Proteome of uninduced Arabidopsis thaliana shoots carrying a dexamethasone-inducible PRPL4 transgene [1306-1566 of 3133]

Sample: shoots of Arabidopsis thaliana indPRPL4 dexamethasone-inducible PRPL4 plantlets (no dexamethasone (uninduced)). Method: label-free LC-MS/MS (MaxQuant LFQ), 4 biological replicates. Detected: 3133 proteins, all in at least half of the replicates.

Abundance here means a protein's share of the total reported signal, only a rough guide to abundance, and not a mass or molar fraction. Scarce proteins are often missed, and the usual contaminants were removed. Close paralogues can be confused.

* PDIL2-3 Protein disulfide-isomerase 2-3 — 78 ppm
* AT3G11400 eukaryotic translation initiation factor 3G1 — 78 ppm
* DJ1A Protein DJ-1 homolog A — 78 ppm
* FAD7 sn-2 acyl-lipid omega-3 desaturase (ferredoxin), chloroplastic — 78 ppm
* HSK Homoserine kinase — 78 ppm
* SBT1.8 Subtilisin-like protease SBT1.8 — 78 ppm
* CAS1 Cycloartenol synthase — 78 ppm
* PAP2 Probable plastid-lipid-associated protein 2, chloroplastic — 78 ppm
* AT1G56050.1 GTP-binding protein-related — 78 ppm
* BSL1 Serine/threonine-protein phosphatase BSL1 — 77 ppm
* ndhM NAD(P)H-quinone oxidoreductase subunit M, chloroplastic — 77 ppm
* At1g14345 NAD(P)-linked oxidoreductase superfamily protein — 77 ppm
* HSP70-17 Heat shock 70 kDa protein 17 — 77 ppm
* FLA1 Fasciclin-like arabinogalactan protein 1 — 77 ppm
* At1g26850 Probable methyltransferase PMT2 — 77 ppm
* P67 Pentatricopeptide repeat-containing protein At4g16390, chloroplastic — 77 ppm
* RABG3A Ras-related protein RABG3a — 77 ppm
* At1g68590 Small ribosomal subunit protein cS23z — 77 ppm
* At3g02760 Histidine--tRNA ligase, cytoplasmic — 76 ppm
* AOC4 Allene oxide cyclase 4, chloroplastic — 76 ppm
* RAT5/At4g27230/At1g51060/… Histone H2A.6 — 76 ppm
* TPS5 Alpha,alpha-trehalose-phosphate synthase [UDP-forming] 5 — 76 ppm, found in 3 of 4
* KLCR1 Protein KINESIN LIGHT CHAIN-RELATED 1 — 76 ppm
* ASP3 Aspartate aminotransferase 3, chloroplastic — 76 ppm
* At4g17830 Acetylornithine deacetylase — 76 ppm
* AT5G66420 LOCATED IN: cellular_component unknown — 76 ppm
* IPP1 Isopentenyl-diphosphate Delta-isomerase I, chloroplastic — 76 ppm
* ACLA-1 ATP-citrate synthase alpha chain protein 1 — 76 ppm
* UMK3 UMP-CMP kinase 3 — 76 ppm
* LHCA5 Photosystem I chlorophyll a/b-binding protein 5, chloroplastic — 76 ppm
* CYP97B3 Cytochrome P450 97B3, chloroplastic — 76 ppm
* CP12-2 Calvin cycle protein CP12-2, chloroplastic — 76 ppm
* VEP1 3-oxo-Delta(4,5)-steroid 5-beta-reductase — 75 ppm
* At4g29120 Probable 3-hydroxyisobutyrate dehydrogenase-like 1, mitochondrial — 75 ppm
* RPL35B Large ribosomal subunit protein uL29y — 75 ppm
* NOP5-2 Probable nucleolar protein 5-2 — 75 ppm
* PUR5 Phosphoribosylformylglycinamidine cyclo-ligase, chloroplastic — 75 ppm
* GRF7 14-3-3-like protein GF14 nu — 75 ppm
* RAD52-2 DNA repair RAD52-like protein 2, chloroplastic — 75 ppm
* At1g54500 Rubredoxin-like superfamily protein — 75 ppm
* At1g70820 phosphoglucomutase, putative / glucose phosphomutase, putative — 75 ppm
* GAPC2 Glyceraldehyde-3-phosphate dehydrogenase GAPC2, cytosolic — 75 ppm
* HS1 Stress-response A/B barrel domain-containing protein HS1 — 74 ppm
* SAM1 S-adenosylmethionine synthase 1 — 74 ppm
* MMT1 Methionine S-methyltransferase — 74 ppm
* ALDH7B4 Aldehyde dehydrogenase family 7 member B4 — 74 ppm
* UBC36 Ubiquitin-conjugating enzyme E2 36 — 73 ppm
* MSRB2 Peptide methionine sulfoxide reductase B2, chloroplastic — 73 ppm
* CYN Cyanate hydratase — 73 ppm
* AT5G36210.1 alpha/beta-Hydrolases superfamily protein — 73 ppm
* IF3-2 Translation initiation factor IF3-2, chloroplastic — 73 ppm
* At2g39080 NAD(P)-binding Rossmann-fold superfamily protein — 73 ppm
* HOP1 Hsp70-Hsp90 organizing protein 1 — 73 ppm
* FAD6 Omega-6 fatty acid desaturase, chloroplastic — 73 ppm
* GUN4 Tetrapyrrole-binding protein, chloroplastic — 73 ppm
* GSTU13 Glutathione S-transferase U13 — 73 ppm
* At3g49470 Nascent polypeptide-associated complex subunit alpha-like protein 2 — 73 ppm
* GRXC4 Glutaredoxin-C4 — 73 ppm
* At3g48140 B12D protein — 73 ppm
* AT3G52230.1 unknown protein — 73 ppm
* PCMP-E88 Pentatricopeptide repeat-containing protein At3g09040, mitochondrial — 72 ppm, found in 3 of 4
* IGPS Indole-3-glycerol phosphate synthase, chloroplastic — 72 ppm
* VAMP721 Vesicle-associated membrane protein 721 — 72 ppm
* AT5G08060.1 unknown protein — 72 ppm
* GDPDL4 Glycerophosphodiester phosphodiesterase GDPDL4 — 72 ppm
* APP2 Aminopeptidase P2 — 72 ppm
* At2g27730 Uncharacterized protein At2g27730, mitochondrial — 72 ppm
* Y3IP1 Ycf3-interacting protein 1, chloroplastic — 72 ppm
* HEXO1 Beta-hexosaminidase 1 — 72 ppm
* OXP1 5-oxoprolinase 1 — 72 ppm
* FLA9 Fasciclin-like arabinogalactan protein 9 — 72 ppm
* At3g08943 ARM repeat superfamily protein — 71 ppm
* SPS1 Sucrose-phosphate synthase 1 — 71 ppm
* At1g62640 Beta-ketoacyl-[acyl-carrier-protein] synthase III, chloroplastic — 71 ppm
* SKP1A SKP1-like protein 1A — 71 ppm
* DXS 1-deoxy-D-xylulose-5-phosphate synthase, chloroplastic — 71 ppm
* At4g18030 Probable methyltransferase PMT14 — 71 ppm
* IPS1 Inositol-3-phosphate synthase isozyme 1 — 71 ppm
* AT4G36530 alpha/beta-Hydrolases superfamily protein — 71 ppm, found in 3 of 4
* EGY2 Probable zinc metalloprotease EGY2, chloroplastic — 70 ppm
* PPA2 Soluble inorganic pyrophosphatase 2 — 70 ppm
* SYNO Asparagine--tRNA ligase, chloroplastic/mitochondrial — 70 ppm
* At2g25970 KH domain-containing protein — 70 ppm
* AT4G31530 NAD(P)-binding Rossmann-fold superfamily protein — 70 ppm
* AT3G56130 biotin/lipoyl attachment domain-containing protein — 70 ppm
* At4g37300 maternal effect embryo arrest 59 — 70 ppm
* ALPHAC-AD/ALPHA-ADR AP-2 complex subunit alpha-2 — 70 ppm
* AT3G44100.1 MD-2-related lipid recognition domain-containing protein — 70 ppm
* HISN8 Histidinol dehydrogenase, chloroplastic — 70 ppm
* UEV1D Ubiquitin-conjugating enzyme E2 variant 1D — 69 ppm
* ARGAH1 Arginase 1, mitochondrial — 69 ppm
* CYP84A1 Cytochrome P450 84A1 — 69 ppm
* SRP-54C Signal recognition particle subunit SRP54 3 — 69 ppm
* LRR-RLK Probable leucine-rich repeat receptor-like serine/threonine-protein kinase At3g14840 — 69 ppm
* PDF1B Peptide deformylase 1B, chloroplastic/mitochondrial — 69 ppm
* NAP1;1 Nucleosome assembly protein 1;1 — 69 ppm
* RAD23D Ubiquitin receptor RAD23d — 68 ppm
* PMI1 Protein PLASTID MOVEMENT IMPAIRED 1 — 68 ppm
* OPR3 12-oxophytodienoate reductase 3 — 68 ppm
* AT4G39680 SAP domain-containing protein — 68 ppm
* At1g33810 unknown protein — 68 ppm
* PP2AA3 Serine/threonine-protein phosphatase 2A 65 kDa regulatory subunit A gamma isoform — 68 ppm
* GRXS14 Monothiol glutaredoxin-S14, chloroplastic — 68 ppm
* OEP64 Outer envelope protein 64, chloroplastic — 68 ppm
* At3g28270 UPF0496 protein At3g28270 — 68 ppm
* At1g76010 Alba DNA/RNA-binding protein — 68 ppm
* DCD Bifunctional D-cysteine desulfhydrase/1-aminocyclopropane-1-carboxylate deaminase, mitochondrial — 67 ppm
* At5g01750 Protein LURP-one-related 15 — 67 ppm
* AT3G23700.1 Nucleic acid-binding proteins superfamily — 67 ppm
* AT1G51805.1 Leucine-rich repeat protein kinase family protein — 67 ppm
* HCAR 7-hydroxymethyl chlorophyll a reductase, chloroplastic — 67 ppm
* AT5G16660.2 unknown protein — 67 ppm
* ATX1 Copper transport protein ATX1 — 67 ppm
* HSP70-4 Heat shock 70 kDa protein 4 — 67 ppm
* PUMP1 Mitochondrial uncoupling protein 1 — 67 ppm
* PLGG1 Plastidal glycolate/glycerate translocator 1, chloroplastic — 66 ppm
* CYP71B7 Cytochrome P450 71B7 — 66 ppm
* At2g36580 Pyruvate kinase family protein — 66 ppm
* SDH5 Succinate dehydrogenase subunit 5, mitochondrial — 66 ppm
* TIC22 Protein TIC 22, chloroplastic — 66 ppm
* At5g02940 Putative ion channel POLLUX-like 1 — 66 ppm
* At4g33760 Aspartate--tRNA ligase, chloroplastic/mitochondrial — 66 ppm
* RPN8A/RPN8B 26S proteasome non-ATPase regulatory subunit 7 homolog A — 66 ppm
* At4g29480 Mitochondrial ATP synthase subunit G protein — 66 ppm
* LRX3 Leucine-rich repeat extensin-like protein 3 — 66 ppm
* DHS1 Phospho-2-dehydro-3-deoxyheptonate aldolase 1, chloroplastic — 66 ppm
* RGGA RGG repeats nuclear RNA binding protein A — 66 ppm
* RPS26B Small ribosomal subunit protein eS26z — 66 ppm
* At1g53430 Probable LRR receptor-like serine/threonine-protein kinase At1g53430 — 66 ppm, found in 3 of 4
* CPFTSY Cell division protein FtsY homolog, chloroplastic — 65 ppm
* PAP12 Probable plastid-lipid-associated protein 12, chloroplastic — 65 ppm
* ENODL15 Early nodulin-like protein 15 — 65 ppm
* RNJ Ribonuclease J — 65 ppm
* GET3A ATPase GET3A — 65 ppm
* AT2G26740.1 soluble epoxide hydrolase — 65 ppm
* AT4G21580 oxidoreductase, zinc-binding dehydrogenase family protein — 65 ppm
* NHL3 NDR1/HIN1-like protein 3 — 65 ppm
* RPS25B Small ribosomal subunit protein eS25y — 65 ppm
* RBG2 Glycine-rich RNA-binding protein 2, mitochondrial — 65 ppm
* At4g39280 Phenylalanine--tRNA ligase alpha subunit, cytoplasmic — 65 ppm
* PRP39-1 Pre-mRNA-processing factor 39-1 — 65 ppm
* At5g19440 NAD(P)-binding Rossmann-fold superfamily protein — 65 ppm
* ABC1K8 Protein ACTIVITY OF BC1 COMPLEX KINASE 8, chloroplastic — 64 ppm
* At3g12260 NADH dehydrogenase [ubiquinone] 1 alpha subcomplex subunit 6 — 64 ppm
* SYP71 Syntaxin-71 — 64 ppm
* ENODL17 Early nodulin-like protein 17 — 64 ppm
* UVR8 Ultraviolet-B receptor UVR8 — 64 ppm
* AXS2 UDP-D-apiose/UDP-D-xylose synthase 2 — 64 ppm
* At3g12800 Peroxisomal 2,4-dienoyl-CoA reductase [(3E)-enoyl-CoA-producing] — 64 ppm
* UGE1 Bifunctional UDP-glucose 4-epimerase and UDP-xylose 4-epimerase 1 — 64 ppm
* At4g38690 PLC-like phosphodiesterases superfamily protein — 64 ppm
* OVA4 Tryptophan--tRNA ligase, chloroplastic/mitochondrial — 64 ppm
* AT4G16450.2 unknown protein — 63 ppm
* NQR NADPH:quinone oxidoreductase — 63 ppm
* PK Pyridoxal kinase — 63 ppm
* MORF9 Multiple organellar RNA editing factor 9, chloroplastic — 63 ppm
* AT4G17100.1 — 63 ppm
* PLDDELTA Phospholipase D delta — 63 ppm
* PAPP5 Serine/threonine-protein phosphatase 5 — 63 ppm
* PIFI Protein POST-ILLUMINATION CHLOROPHYLL FLUORESCENCE INCREASE, chloroplastic — 63 ppm
* COR15B Protein COLD-REGULATED 15B, chloroplastic — 63 ppm
* At5g16590 Probable inactive receptor kinase At5g16590 — 63 ppm
* At5g47840 Adenylate kinase 2, chloroplastic — 63 ppm
* At5g14120 Major facilitator superfamily protein — 63 ppm
* RANBP1B Ran-binding protein 1 homolog b — 63 ppm
* AGAL3 Alpha-galactosidase 3 — 63 ppm
* AT3G11930 Adenine nucleotide alpha hydrolases-like superfamily protein — 63 ppm
* GDH1 Glutamate dehydrogenase 1 — 63 ppm
* CYP97A3 Protein LUTEIN DEFICIENT 5, chloroplastic — 63 ppm
* DDI1 Protein DNA-DAMAGE INDUCIBLE 1 — 62 ppm
* AIR12 Auxin-induced in root cultures protein 12 — 62 ppm
* XPO1 Protein EXPORTIN 1A — 62 ppm
* GGH2 Gamma-glutamyl hydrolase 2 — 62 ppm
* AT4G31340 myosin heavy chain-related — 62 ppm
* CKA4 Casein kinase II subunit alpha-4, chloroplastic — 62 ppm
* GET3B ATPase GET3B — 62 ppm
* PLAT1 PLAT domain-containing protein 1 — 62 ppm
* TPS7 Probable alpha,alpha-trehalose-phosphate synthase [UDP-forming] 7 — 62 ppm
* At4g29670 Thioredoxin-like 2-2, chloroplastic — 62 ppm
* At3g09580 FAD/NAD(P)-binding oxidoreductase family protein — 62 ppm
* VLN4 Villin-4 — 62 ppm
* AT3G54440 glycoside hydrolase family 2 protein — 62 ppm, found in 3 of 4
* PMD2 Peroxisomal and mitochondrial division factor 2 — 61 ppm
* PRP8A/PRP8B Pre-mRNA-processing-splicing factor 8A — 61 ppm
* At5g55070 Dihydrolipoyllysine-residue succinyltransferase component of 2-oxoglutarate dehydrogenase complex 1, mitochondrial — 61 ppm
* VTC4 Inositol-phosphate phosphatase — 61 ppm
* DJ1B Protein DJ-1 homolog B — 61 ppm
* IMPL1 Phosphatase IMPL1, chloroplastic — 61 ppm
* At2g32520 alpha/beta-Hydrolases superfamily protein — 61 ppm
* At2g17340 Damage-control phosphatase At2g17340 — 61 ppm
* AT4G12320.1 cytochrome P450, family 706, subfamily A, polypeptide 6 — 61 ppm
* At4g01870 tolB protein-related — 61 ppm, found in 3 of 4
* At5g48480 Uncharacterized protein At5g48480 — 61 ppm
* PRP19B Pre-mRNA-processing factor 19 homolog 2 — 61 ppm
* At2g18110 Elongation factor 1-delta 2 — 60 ppm
* SOT18 Cytosolic sulfotransferase 18 — 60 ppm
* At3g62360 Carbohydrate-binding-like fold — 60 ppm
* ndhS NAD(P)H-quinone oxidoreductase subunit S, chloroplastic — 60 ppm
* At1g21680 DPP6 N-terminal domain-like protein — 60 ppm
* CYP26-2 Peptidyl-prolyl cis-trans isomerase CYP26-2, chloroplastic — 60 ppm
* TPC1 Two pore calcium channel protein 1 — 60 ppm
* DEGP1 Protease Do-like 1, chloroplastic — 59 ppm
* BRR2A DExH-box ATP-dependent RNA helicase DExH12 — 59 ppm
* SDH2-1/SDH2-2 Succinate dehydrogenase [ubiquinone] iron-sulfur subunit 1, mitochondrial — 59 ppm
* BXL7 Probable beta-D-xylosidase 7 — 59 ppm
* AT5G62720.1 Integral membrane HPP family protein — 59 ppm
* TMN12 Transmembrane 9 superfamily member 12 — 59 ppm
* VDE1 Violaxanthin de-epoxidase, chloroplastic — 59 ppm
* AHB2 Anaerobic nitrite reductase AHB2 — 59 ppm
* BAM2 Beta-amylase 2, chloroplastic — 59 ppm
* At4g15545 Uncharacterized protein At4g15545 — 59 ppm
* DCR BAHD acyltransferase DCR — 59 ppm
* NUDT3 Nudix hydrolase 3 — 59 ppm
* At2g47710 Adenine nucleotide alpha hydrolases-like superfamily protein — 59 ppm
* AT3G19010 2-oxoglutarate (2OG) and Fe(II)-dependent oxygenase superfamily protein — 59 ppm
* At5g39410 Probable mitochondrial saccharopine dehydrogenase-like oxidoreductase At5g39410 — 59 ppm
* PYR4 Dihydroorotase, mitochondrial — 59 ppm
* DAPB1 4-hydroxy-tetrahydrodipicolinate reductase 1, chloroplastic — 59 ppm
* At3g56460 GroES-like zinc-binding alcohol dehydrogenase family protein — 59 ppm
* GPAT8 Probable glycerol-3-phosphate acyltransferase 8 — 59 ppm
* At3g04600 Tryptophan--tRNA ligase, cytoplasmic — 59 ppm
* At4g22485 Bifunctional inhibitor/lipid-transfer protein/seed storage 2S albumin superfamily protein — 59 ppm
* RPL13D Large ribosomal subunit protein eL13x — 59 ppm
* CESA3 Cellulose synthase A catalytic subunit 3 [UDP-forming] — 59 ppm
* At2g05830 Methylthioribose-1-phosphate isomerase — 58 ppm
* NAD-ME1 NAD-dependent malic enzyme 1, mitochondrial — 58 ppm
* AT1G01800 NAD(P)-binding Rossmann-fold superfamily protein — 58 ppm
* AKR2B Ankyrin repeat domain-containing protein 2B — 58 ppm
* At4g34920 PLC-like phosphodiesterases superfamily protein — 58 ppm
* NTF2 Nuclear transport factor 2 — 58 ppm
* AT5G38520 alpha/beta-Hydrolases superfamily protein — 58 ppm
* AT5G56350.1 Pyruvate kinase family protein — 58 ppm
* NMT3 Phosphoethanolamine N-methyltransferase 3 — 58 ppm
* UGT89C1 Flavonol 7-O-rhamnosyltransferase — 58 ppm
* CYP97C1 Carotene epsilon-monooxygenase, chloroplastic — 58 ppm
* VCS Enhancer of mRNA-decapping protein 4 — 58 ppm
* SKD1 Protein SUPPRESSOR OF K(+) TRANSPORT GROWTH DEFECT 1 — 58 ppm
* CLC2 Clathrin light chain 2 — 58 ppm
* SYP121 Syntaxin-121 — 58 ppm
* ndhA NAD(P)H-quinone oxidoreductase subunit 1, chloroplastic — 58 ppm
* PIP2-6 Probable aquaporin PIP2-6 — 58 ppm
* LTP2 Non-specific lipid-transfer protein 2 — 58 ppm
* DSP4 Phosphoglucan phosphatase DSP4, chloroplastic — 58 ppm
* CPK21 Calcium-dependent protein kinase 21 — 57 ppm
* At1g06690 Uncharacterized oxidoreductase At1g06690, chloroplastic — 57 ppm
* CYS6 Cysteine proteinase inhibitor 6 — 57 ppm
* STR10 Rhodanese-like domain-containing protein 10 — 57 ppm
* PSA3 Photosystem I assembly factor PSA3, chloroplastic — 57 ppm
* UGT72B1 UDP-glycosyltransferase 72B1 — 57 ppm
* ISPD 2-C-methyl-D-erythritol 4-phosphate cytidylyltransferase, chloroplastic — 57 ppm
* GSTU27 Glutathione S-transferase U27 — 57 ppm
* UPL2 E3 ubiquitin-protein ligase UPL2 — 57 ppm
* RD29A Low-temperature-induced 78 kDa protein — 56 ppm
* AT5G43960.2 Nuclear transport factor 2 (NTF2) family protein with RNA binding (RRM-RBD-RNP motifs) domain — 56 ppm
* RPL5B Large ribosomal subunit protein uL18y — 56 ppm
* SCPL8 Serine carboxypeptidase-like 8 — 56 ppm
* OEP37 Outer envelope pore protein 37, chloroplastic — 56 ppm
* SMT1 Cycloartenol-C-24-methyltransferase — 56 ppm
* At1g60420 Probable nucleoredoxin 1 — 56 ppm
* SRK2B Serine/threonine-protein kinase SRK2B — 56 ppm
* PSAK Photosystem I reaction center subunit psaK, chloroplastic — 56 ppm, found in 2 of 4